# PC O-18:0_18:2

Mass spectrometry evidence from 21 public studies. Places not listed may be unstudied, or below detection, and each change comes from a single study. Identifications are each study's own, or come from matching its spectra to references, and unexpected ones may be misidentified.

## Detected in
- blood plasma (Homo sapiens); 4 studies
- blood plasma (Mus musculus); 4 studies
- heart (Mus musculus); 2 studies
- right ventricle (Ovis aries); 2 studies
- skeletal muscle (Danio rerio); 1 study
- tongue (Homo sapiens); 1 study
- subcutaneous adipose tissue (Homo sapiens); 1 study
- visceral adipose tissue (Homo sapiens); 1 study
- HCT116 spheroids (Homo sapiens); 1 study
- HT-29 spheroids (Homo sapiens); 1 study
- HT-1080 cells (Homo sapiens); 1 study
- liver (Mus musculus); 1 study
- bone marrow myeloid cells (Mus musculus); 1 study
- heart ventricle (Mus musculus); 1 study
- cultured cells (Mycoplasma mycoides); 1 study

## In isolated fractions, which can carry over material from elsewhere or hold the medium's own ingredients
- kidney cortex, mitochondria (Rattus norvegicus); 1 study

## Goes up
- alkylglycerol diet vs standard chow, in dilated cardiomyopathy — blood plasma of 26-week-old female mice — 17× (n=7)
- alkylglycerol diet vs standard chow, in non-transgenic mice — blood plasma of 26-week-old female mice — 17× (n=11)
- alkylglycerol diet vs standard chow, in dilated cardiomyopathy — blood plasma of 26-week-old male mice — 12× (n=8)
- cerulenin (IC50, 48 h) vs control — human HCT 116 colorectal cancer spheroids — 1.9× (n=5)
- alkylglycerol diet vs standard chow, in dilated cardiomyopathy — ventricles of 26-week-old female mice — 11× (n=7)
- alkylglycerol diet vs standard chow, in non-transgenic mice — ventricles of 26-week-old female mice — 15× (n=11)
- alkylglycerol diet vs standard chow, in dilated cardiomyopathy — ventricles of 26-week-old male mice — 12× (n=8)
- alkylglycerol diet vs standard chow, in non-transgenic mice — ventricles of 26-week-old male mice — 17× (n=7)

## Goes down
- lauric acid-rich diet vs normal chow, both with vehicle — plasma of female mice with experimental autoimmune encephalomyelitis — 3.5× (n=9)
- streptozotocin-induced diabetes (16 weeks) vs non-diabetic vehicle — blood plasma of adult male FVB/NJ mice — 2.5× (n=6)
- newborn (day of birth) vs near-term fetus (gestational day 142) — right ventricle heart tissue of near-term fetal and newborn sheep — 1.7× (n=7)